# safb – Scaffold attachment factor B, Danio rerio

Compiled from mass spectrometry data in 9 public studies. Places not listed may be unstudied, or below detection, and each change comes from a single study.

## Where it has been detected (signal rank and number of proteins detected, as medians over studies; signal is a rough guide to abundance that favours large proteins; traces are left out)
  larval trunk	no. 670 of 5700 (1 study)
  embryo	no. 420 of 1500 (1 study)
  PAC2 cells	no. 1100 of 6400 (1 study)
  larva	no. 1000 of 3700 (2 studies, 610 to 1500)
  eye	no. 1500 of 2700 (1 study)
  liver	no. 2300 of 5200 (1 study)
  ventricle	no. 2400 of 5000 (1 study)
  atrium	no. 2500 of 5300 (1 study)
  sperm	no. 2500 of 4700 (1 study)